**MEPCE – RNA methyltransferase, Gallus gallus**

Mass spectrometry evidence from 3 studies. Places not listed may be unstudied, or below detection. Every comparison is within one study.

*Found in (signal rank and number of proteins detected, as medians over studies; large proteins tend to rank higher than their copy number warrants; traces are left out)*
* bursa of Fabricius (Gallus gallus with Reticuloendotheliosis virus) [rank 1900 of 5600 (1 study)]
* chondrogenic micromass culture [rank 2200 of 5900 (1 study)]
* midbrain [rank 3800 of 5800 (1 study)]